Title: XP_005668066.2 (cytochrome b5 reductase 1 isoform X1), Sus scrofa

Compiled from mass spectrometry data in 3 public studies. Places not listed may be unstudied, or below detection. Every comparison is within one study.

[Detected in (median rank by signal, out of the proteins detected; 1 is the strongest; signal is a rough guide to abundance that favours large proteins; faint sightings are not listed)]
- heart	#810 of 1700 (1 study)
- skeletal muscle (thigh)	#970 of 1700 (1 study)
- skeletal muscle (upper arm)	#1000 of 1600 (1 study)
- skeletal muscle	#1200 of 1800 (2 studies, 980 to 1400)

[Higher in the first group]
- satellite cells isolated from skeletal muscle of 3-day-old pigs and expanded in culture; differentiated vs proliferating, DMD: 2× (n=4)